Title: NEDD4, HECT-type E3 ubiquitin transferase in Sus scrofa

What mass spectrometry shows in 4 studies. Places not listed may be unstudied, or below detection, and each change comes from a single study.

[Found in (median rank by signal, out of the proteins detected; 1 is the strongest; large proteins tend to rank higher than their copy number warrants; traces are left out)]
artery	no. 920 of 2100 (1 study)
anterior pituitary cells	no. 2500 of 6400 (1 study)
lung	no. 3300 of 6100 (1 study)
pancreatic ductal organoids	no. 4600 of 8300 (1 study)